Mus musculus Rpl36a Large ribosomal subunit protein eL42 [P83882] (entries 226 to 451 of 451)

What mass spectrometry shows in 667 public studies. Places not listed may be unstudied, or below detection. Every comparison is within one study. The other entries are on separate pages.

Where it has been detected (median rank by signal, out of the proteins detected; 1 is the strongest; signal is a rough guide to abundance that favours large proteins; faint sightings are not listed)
* 1-cell embryo: #900 of 1500 (1 study)
* hypothalamus: #1800 of 6000 (3 studies, 950 to 2300)
* γδT17 cells: #1800 of 6100 (1 study)
* MIN6 cells: #1800 of 5600 (2 studies, 1600 to 1900)
* cardiomyocytes: #1800 of 5800 (2 studies, 870 to 2700)
* ovary: #2000 of 6900 (2 studies, 1900 to 2100)
* lung tumor: #1700 of 5000 (2 studies, 900 to 2500)
* heart: #1500 of 4100 (27 studies, middle half 1100 to 1800)
* peritoneal mast cells: #1600 of 4700 (1 study)
* gastrocnemius muscle: #1200 of 2700 (5 studies, 670 to 2000)
* cerebral cortex: #1900 of 6500 (10 studies, middle half 1200 to 2900)
* kidney tubules: #1900 of 6100 (2 studies, 1500 to 2200)
* blood myeloid cells: #1900 of 6000 (1 study)
* sublingual gland: #1500 of 3900 (1 study)
* brain: #1900 of 5800 (28 studies, middle half 1300 to 2500)
* embryonic cerebral cortex: #1900 of 6200 (2 studies, 730 to 3100)
* aorta: #1600 of 4200 (2 studies, 1200 to 2000)
* alveolar macrophages: #1600 of 4000 (1 study)
* Th17 cells: #1900 of 6000 (1 study)
* late 2-cell embryo: #1800 of 5200 (2 studies, 1400 to 2300)
* activated splenocytes: #1800 of 5000 (1 study)
* full-grown oocytes: #1700 of 4200 (1 study)
* pericytes: #1800 of 5000 (1 study)
* prefrontal cortex: #1800 of 5100 (3 studies, 950 to 1900)
* superior mesenteric artery: #1300 of 2400 (1 study)
* Ba/F3 cells: #1900 of 4900 (3 studies, 570 to 2000)
* skin fibroblasts: #2000 of 5400 (1 study)
* synovial fluid: #1200 of 2000 (1 study)
* quadriceps muscle: #1500 of 3100 (3 studies, 1300 to 2700)
* visceral adipose tissue: #2500 of 8700 (1 study)
* muscle satellite cells: #1400 of 2700 (1 study)
* motor cortex: #1300 of 2100 (1 study)
* muscle: #1700 of 3500 (1 study)
* cortex: #1700 of 3400 (2 studies, 1100 to 2200)
* primary hepatocytes: #2000 of 4900 (2 studies, 1400 to 2600)
* back skin: #1700 of 3600 (1 study)
* hippocampal neurons: #2500 of 7300 (2 studies, 1500 to 3600)
* striatum: #2600 of 7800 (3 studies, 1600 to 2700)
* cortico-hippocampal neurons: #1900 of 3800 (1 study)
* cerebrospinal fluid: #1600 of 2800 (1 study)
* subcutaneous adipose tissue: #2500 of 6200 (2 studies, 2400 to 2500)
* hippocampus: #2300 of 4800 (23 studies, middle half 1400 to 2600)
* medial prefrontal cortex: #1600 of 2400 (1 study)
* nucleus pulposus: #2200 of 4300 (1 study)
* neocortex: #2400 of 5100 (1 study)
* immortalized macrophages: #2000 of 3400 (2 studies, 600 to 3400)
* adipose tissue: #2800 of 6500 (1 study)
* diaphragm: #2700 of 6100 (1 study)
* ventral tegmental area: #2000 of 3200 (1 study)
* cortical neurons (Mus musculus with West Nile virus): #2600 of 4800 (1 study)
* iKras PDAC cells: #2800 of 5100 (1 study)
* NCU10K cells: #2400 of 3600 (1 study)
* sperm: #2800 of 4700 (2 studies, 2300 to 3300)
* astrocytes: #4200 of 6800 (2 studies, 3300 to 5100)
* hepatoma cells: #4800 of 8600 (1 study)
* lung fibroblasts: #4500 of 7100 (1 study)

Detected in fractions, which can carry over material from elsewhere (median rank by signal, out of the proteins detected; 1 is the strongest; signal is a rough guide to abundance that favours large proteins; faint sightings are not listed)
* brain microvessels, microvascular fragments: #66 of 9100 (1 study)
* stem cells, chromatin: #77 of 4300 (1 study)
* embryonic tissues, ribosomes: #47 of 570 (1 study)
* embryonic stem cells, mitotic chromosomes: #140 of 3100 (1 study)
* MC3T3-E1 cells, matrix vesicles: #100 of 1600 (1 study)
* embryonic stem cells, ribosome-associated proteins: #71 of 730 (1 study)
* neocortex, polysomes: #130 of 2000 (1 study)
* GT1-7 cells, mitochondria: #170 of 3400 (1 study)
* neocortex, 80S ribosomes: #150 of 2200 (1 study)
* RAW264.7 cells, exosomes: #93 of 790 (1 study)
* heart, decellularized extracellular matrix: #170 of 2600 (1 study)
* cortical neuron soma, soma: #270 of 5800 (1 study)
* C2C12 cells, cytoplasm: #310 of 6900 (1 study)
* forebrain, ribosome-enriched fraction: #78 of 400 (1 study)
* embryonic stem cells, ribosome pellet: #120 of 730 (1 study)
* GT1-7 cells, light organelle pellet: #250 of 3500 (1 study)
* J774 macrophages, light membranes: #260 of 3100 (1 study)
* RAW264.7 cells, extracellular vesicles: #140 of 930 (1 study)
* mesothelial cells, cytosol: #320 of 4200 (1 study)
* pluripotent stem cells, chromatin: #380 of 5600 (1 study)
* induced regulatory T cells, cell surface: #250 of 2400 (1 study)
* small intestinal epithelial cells, cytosol: #360 of 4900 (1 study)
* E0771 LM2 cells, plasma membrane: #320 of 3300 (1 study)
* bone marrow-derived dendritic cells, phagosomes: #270 of 2300 (1 study)
* cytotoxic T cells, culture medium: #180 of 1000 (1 study)
* MH-S cells, extracellular vesicles: #410 of 4300 (1 study)
* liver, nuclear extract: #520 of 6500 (1 study)
* testis, 80S ribosomes: #240 of 1400 (1 study)
* mesothelial cells, membranes: #520 of 6000 (1 study)
* heart left ventricle, soluble fraction: #430 of 3800 (1 study)
* embryonic stem cells, cytosol: #410 of 3300 (1 study)
* small intestinal epithelial cells, membranes: #630 of 6400 (1 study)
* embryonic stem cells, chromatin: #520 of 4200 (3 studies, 230 to 1600)
* Neuro-2a cells, soluble fraction: #290 of 1300 (1 study)
* brain, pericentric heterochromatin: #460 of 2800 (1 study)
* T-cell blasts, exosomes: #490 of 3100 (1 study)
* B16-F10 cells, protein aggregates: #340 of 1400 (1 study)
* pachytene/diplotene/diakinesis spermatocytes, chromatin: #420 of 2000 (1 study)
* C2C12 cells, nucleus: #730 of 5800 (1 study)
* pancreas, extracellular matrix-enriched fraction: #340 of 1200 (1 study)
* bone marrow, cytoplasm: #830 of 7300 (1 study)
* cerebral cortex, cytosol: #900 of 8200 (1 study)
* cancer-associated fibroblasts, culture medium: #600 of 3400 (1 study)
* macrophages, ribosomes: #410 of 1400 (1 study)
* T-cell blasts, T-cell immunological synaptosomes: #630 of 3300 (1 study)
* embryonic stem cells, nucleus: #900 of 6700 (1 study)
* kidney, nuclear extract: #950 of 7200 (1 study)
* liver, nucleus: #590 of 2800 (1 study)
* brain, nucleus: #630 of 3100 (1 study)
* liver, mitochondria: #560 of 2400 (3 studies, 500 to 680)
* brain, extracellular vesicles: #710 of 3700 (1 study)
* hepatic stellate cells, cytosol: #660 of 3100 (1 study)
* liver, membranes: #710 of 3500 (1 study)
* SCLC cells, extracellular vesicles: #580 of 2300 (1 study)
* bone marrow neutrophils, neutrophil extracellular traps (Mus musculus with SFTS virus): #820 of 4200 (1 study)
* liver, post-nuclear supernatant: #820 of 3800 (1 study)
* bone marrow neutrophils, neutrophil extracellular traps: #910 of 4600 (1 study)
* inferior colliculus, synaptosome-enriched P2 fraction: #940 of 4700 (1 study)
* embryonic fibroblasts, membranes: #860 of 3700 (1 study)
* prefrontal cortex, synaptic membranes: #780 of 3100 (1 study)
* lung, nuclear extract: #1200 of 7400 (1 study)
* bone marrow, membranes: #1300 of 8500 (1 study)
* hippocampus, synaptic membranes: #780 of 2900 (1 study)
* heart, membranes: #770 of 2700 (1 study)
* hippocampus, cytosol: #1400 of 7800 (1 study)
* dermal microvascular endothelial cells, extracellular vesicles: #910 of 3300 (1 study)
* brown adipocytes, mitochondria: #950 of 3200 (1 study)
* gonadal white adipocytes, culture medium: #1500 of 6900 (1 study)
* brown adipose tissue, mitochondria: #1200 of 4300 (1 study)
* spinal cord, insoluble fraction: #1100 of 3800 (1 study)
* hippocampus, synaptosomes: #1800 of 8100 (1 study)
* cerebral cortex, synaptosomes: #2000 of 8100 (1 study)

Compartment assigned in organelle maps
* 60s ribosomal subunit: E14TG2a cells
* 60S ribosome: E14TG2a cells

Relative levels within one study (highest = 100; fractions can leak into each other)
* blastocyst 100, morula 50, metaphase II oocytes 16, germinal vesicle oocytes 14, down to 1-cell embryo 12
* liver 100, kidney 47, brain 30
* spleen 100, thymus 93, lung 19
* blastocyst 100, morula 92, 8-cell embryo 69, late 1-cell embryo 48, down to late 2-cell embryo 37
* liver 100, kidney 52, brain 33
* spleen 100, bone marrow 72, liver 44, large intestine 16, down to lung 12
* dorsal root ganglion 100, paw skin 66, dorsal spinal cord 24, sciatic nerve 15
* fractions of neural stem cells: cytosol 100, whole 56, nucleus 16
* fractions of 4T1 cells: large extracellular vesicles 100, 2800 g pellet 98, small extracellular vesicles 86, blebbisomes 10

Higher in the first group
* mouse oocytes and preimplantation embryos | 8-cell embryo vs 4-cell embryo | 1.6-fold (n=3)
* primary B cells from mouse lymph nodes, activated in culture | LPS + IL-4 stimulation vs naive | 5.6-fold (n=3)
* CD19+ B cells sorted from lymph nodes of adult C57BL/6 mice | LPS and IL-4 (24 h) vs naive | 2.3-fold (n=3)
* B cells purified from lymph nodes of adult C57BL/6 mice | anti-CD40 (40 h) vs naive | 2.2-fold (n=3)
* B cells purified from lymph nodes of adult C57BL/6 mice | anti-CD40 + IL-4 (40 h) vs naive | 2.7-fold (n=3)
* B cells purified from lymph nodes of adult C57BL/6 mice | anti-IgM (40 h) vs naive | 3.9-fold (n=3)
* B cells purified from lymph nodes of adult C57BL/6 mice | anti-IgM + anti-CD40 (40 h) vs naive | 3.9-fold (n=3); this study has 2 more such comparisons
* membrane fraction of bone marrow cells from INR leukemic mice co-cultured with bone marrow endothelial cells | Compound 27 Elovl1 inhibitor (7 days) vs vehicle | 1.5-fold (n=3)
* brown adipose tissue of adult male C57BL/6J mice | diet-induced obesity (high-fat diet) vs normal chow control | 1.6-fold (n=6)
* naive CD4 T cells sorted from lymph nodes of mice | 24 h anti-CD3/CD28 activation vs resting, wild type | 2.3-fold (n=3)
* CD8+ T cells from wild-type mice | CD3/CD28 stimulation for 48 h vs not stimulated, Foxk1 knockout | 1.6-fold (n=4)
* decellularized extracellular matrix of colon from mice | DSS colitis day 38 vs healthy | 1.8-fold (n=5)
* decellularized extracellular matrix of colon from mice | DSS colitis day 80 vs healthy | 1.7-fold (n=5)
* cultured early preimplantation embryos of mice | cycloheximide (9 h) vs untreated (9 h) | 5.6-fold (n=2)
* ribosome-associated proteins enriched by RAPIDASH from mouse E14 embryonic stem cells vs ribosome-containing sucrose cushion pellet from mouse E14 embryonic stem cells | RAPIDASH eluate vs sucrose cushion pellet | 1.8-fold (n=3)
* forepaws of mice | RDEB vs wild type, 3-4 weeks old | 3.3-fold (n=3)
* medium conditioned for 24 h by gonadal white adipose tissue adipocytes from high-fat-diet-fed mice | medium from Atg7 knockout adipocytes vs medium from wild type adipocytes, both on high-fat diet | 2.2-fold (n=4)
* heart tissue of mice | heterozygous Chchd10 mutant knock-in vs wild type | 2-fold (n=4)
* immortalized mouse macrophages (wild type) | LPS (6 h) vs untreated | 6-fold (n=3)
* immortalized mouse macrophages (wild type) | LPS (24 h) vs untreated | 3.4-fold (n=3)
* immortalized mouse macrophages with CRISPR MARCKS knockout | LPS (6 h) vs untreated, in MARCKS knockout cells | 3.1-fold (n=3)
* immortalized mouse macrophages with CRISPR MARCKS knockout | LPS (24 h) vs untreated, in MARCKS knockout cells | 2.6-fold (n=3)
* intestinal epithelial cells isolated from the colon of mice | wild-type Citrobacter rodentium infection vs uninfected | 1.4-fold (n=2)
* liver of mice | HPRT1 DsiRNA lipid nanoparticles vs no lipid nanoparticles, LDLR knockout | 4.7-fold (n=3)
* liver of adult male C57BL/6J mice | high-fat diet vs normal chow diet | 1.7-fold (n=2)
* cultured primary mouse mast cells | IgE, IL-4 and IL-33 vs untreated | 1.6-fold (n=4)
* mouse MBEC4 brain microvascular endothelial cells | low arginine vs normal arginine medium, both with GCN2iB | 1.6-fold (n=3)
* allograft tumors of mouse melanoma cells grown in C57BL/6 mice | Ndufs4 knockout vs non-targeting control | 1.3-fold (n=4)
* CD11b-positive microglia isolated from cerebrum of mice | APP NL-G-F knock-in vs wild type, 12 months old | 1.7-fold (n=3)
* mouse oocytes and pre-implantation embryos, zona pellucida removed | morula vs 8-cell embryo | quantified only in Morula (n=2)
* preosteoclasts derived from mouse bone marrow cells cultured with M-CSF | RANKL vs no RANKL, both with M-CSF and arginine | 1.8-fold (n=4)
* primary myoblasts isolated from mouse gastrocnemius muscle and expanded in culture | ERK inhibitor (24 h) vs DMSO | 1.5-fold (n=3)
* right ventricle of mice | Pkp2 conditional knockout vs control | 1.5-fold (n=5)
* flow-sorted splenic CD4+ T cells from Plasmodium chabaudi-infected mice at day 6 of infection | activated (CD11a-positive) vs control (CD11a-negative) CD4+ T cells, in P2rx7 knockout mice | 2-fold (n=3)
* striatum of mice | R6/2 vs non-carrier, both with astrocyte-targeted ZFP | 2.2-fold (n=3)

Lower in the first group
* secreted proteins in concentrated culture supernatant of mouse 9091 pancreatic cancer cells | trametinib plus nintedanib (3 days) vs untreated | 1.9-fold (n=3)
* secreted proteins in concentrated culture supernatant of mouse 9091 pancreatic cancer cells | trametinib plus nintedanib (7 days) vs untreated | 1.9-fold (n=3)
* splenic follicular B cells from mice, sorted and activated in culture with anti-IgM and IL-4 for 24 h | Myc knockout vs control | 1.6-fold (n=3)
* brain of C57BL/6J mice | 4 weeks vs 1 week of age | 2-fold (n=9)
* mouse embryonic fibroblasts and early iPSC colonies during reprogramming with Yamanaka factors | CYLD-deficient vs wild-type, day 4 of reprogramming | 1.6-fold (n=3)
* mouse HL-1 cardiomyocyte cells | hypoxia (10% O2) 24 h vs normoxia | 2.4-fold (n=3)
* mouse HL-1 cardiomyocyte cells | hypoxia (10% O2) 48 h vs normoxia | 1.5-fold (n=3)
* neutrophils differentiated from mouse Hoxb8 cells for 4 days vs mouse Hoxb8 cell-derived progenitors, before differentiation | day 4 neutrophils vs day 0 progenitors, control cells | 1.7-fold (n=3)
* whole lenses of postnatal day 1 C57BL/6J mice | K6W-Ub transgenic vs wild type, at postnatal day 1 | 1.4-fold (n=3)
* liver of mice | CDAHFD vs regular chow | 2.1-fold (n=6)
* liver of mice | high-fat diet vs low-fat diet | 1.9-fold (n=5)
* liver of mice | high-fat diet vs normal chow diet | 1.6-fold (n=8)
* matrix vesicles isolated from extracellular matrix of MC3T3-E1 mouse osteoblast cultures | day 21 vs day 7 of osteogenic differentiation | 7.3-fold (n=3)
* SILAC heavy-labelled mouse MIN6 insulinoma cells | lean-mouse adipocyte EVs (SEC) vs vehicle | 2.4-fold (n=4)
* SILAC heavy-labelled mouse MIN6 insulinoma cells | lean-mouse adipocyte EVs (ultracentrifugation) vs vehicle | 1.7-fold (n=4)
* microvesicles isolated from culture medium of mouse RAW 264.7 macrophages | Mycobacterium abscessus infection vs uninfected | 1.5-fold (n=3)
* sorted blood reticulocytes of mice | Maea conditional knockout vs wild type | 1.4-fold (n=3)
* sorted male germ cells from mouse testis | early diplotene vs late pachytene spermatocytes | 1.7-fold (n=3)
* testis of 11-month-old male mice | human aromatase overexpression (AROM+) vs wild type | 1.8-fold (n=3)

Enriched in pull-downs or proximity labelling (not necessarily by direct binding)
* anti-GFP pull-downs from mouse CAD cells | IRSp53-GFP pull-down vs GFP alone, both untreated | 10-fold (n=5)
* BioID streptavidin pull-downs from cultured mouse cortical neurons | MECP2 BioID pull-down vs luciferase BioID control | 3.3-fold (n=3)
* streptavidin pull-downs of BirA*-fusion proximity labeling in mouse embryonic fibroblasts (MEFs) | BirA*-Roquin-1 pull-down vs BirA* alone | 8.6-fold (n=4)
* nuclear extracts of mouse embryonic stem cells incubated with beads | Klf2 pull-down vs control pull-down | 5.3-fold (n=2, technical repeats)
* mitotic lysate pellet of metaphase-arrested mouse E14Tg2a embryonic stem cells | flow-sorted mitotic chromosomes vs mitotic lysate pellet | 4-fold (n=3)
* anti-FLAG pull-downs from formaldehyde-crosslinked doxycycline-inducible Dppa3-FLAG mouse embryonic stem cells | DPPA3-FLAG anti-FLAG pull-down vs control IgG | 3.1-fold (n=3)
* TRAP eluates from hearts of RiboTag mice | HA ribosome pull-down vs control without HA, sham surgery | 42-fold (n=4)
* TRAP eluates from hearts of RiboTag mice | HA ribosome pull-down vs control without HA, after transverse aortic constriction | 77-fold (n=4)
* anti-FLAG pull-downs from hippocampus of P150 mice | PSD95-FLAG pull-down vs no-FLAG control | quantified only in P150 hippocampus WT (n=3)
* GFP-Trap pull-downs from N-WASP CRISPR knockout mouse KPC pancreatic cancer cells stably expressing GFP or GFP-N-WASP | GFP-N-WASP pull-down vs GFP alone, both stimulated with LPA for 15 min | 2.8-fold (n=3)
* immunoprecipitates from liver nuclear extracts of mice | anti-PER2 immunoprecipitation vs IgG control, wild-type extract | quantified only in PER2 IP wild-type (n=2)
* immunoprecipitates from liver nuclear extracts of mice | anti-PER2 immunoprecipitation from wild-type vs Per1/2 knockout extract | 4-fold (n=2)
* GST pull-downs from nuclear extracts of livers of adult male C57BL/6N mice | GST-Zfp697 pull-down vs GST alone | 7.1-fold (n=3)
* probe-labelled protein pull-downs from mouse PDA530 Met pancreatic cancer cells overexpressing ZDHHC20 | ZDHHC20 Y181G vs wild-type ZDHHC20, both with C18-Bz palmitate probe | 2.2-fold (n=4)

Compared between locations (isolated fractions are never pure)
* Mus musculus | brain capillary fraction vs whole brain lysate | 1.7-fold higher (n=4)
* Mus musculus | distal vs proximal colon epithelium | quantified only in distal colon (n=4)
* Mus musculus | dorsal spinal cord vs dorsal root ganglia | 4.1-fold lower (n=6)
* Mus musculus | heart vs skeletal muscle | 2-fold lower (n=4)
* Mus musculus | kidney vs brain | 1.6-fold higher (n=2)
* Mus musculus nuclear extract | kidney vs liver, ZT4 | 1.7-fold lower (n=3)
* Mus musculus nuclear extract | kidney vs liver, ZT7 | 4.2-fold lower (n=3)
* Mus musculus | Lgr5-high cells vs Lgr5-low cells | 1.8-fold higher (n=12)
* Mus musculus | liver vs brain | 3.4-fold higher (n=2)
* Mus musculus | liver vs brain | 3-fold higher (n=2)
* Mus musculus nuclear extract | lung vs liver, ZT7 | 7-fold lower (n=3)
* Mus musculus nuclear extract | lung vs liver, ZT10 | 3.7-fold lower (n=3)
* mouse neural stem cells | nucleus vs whole cell input | 3.5-fold lower (n=4)
* mouse neural stem cells | nucleus vs cytosol | 6.2-fold lower (n=4)
* Mus musculus | sorted mast cells vs total peritoneal exudate cells | 3.5-fold lower (n=6)
* Mus musculus | outer nuclear layer vs photoreceptor segments, in control mice | 1.9-fold lower (n=6)
* heart tissue of mice | right atrium vs right ventricle | 2.2-fold lower (n=3)
* Mus musculus T-cell blasts | exosomes vs parental cell lysate | 3.2-fold higher (n=3)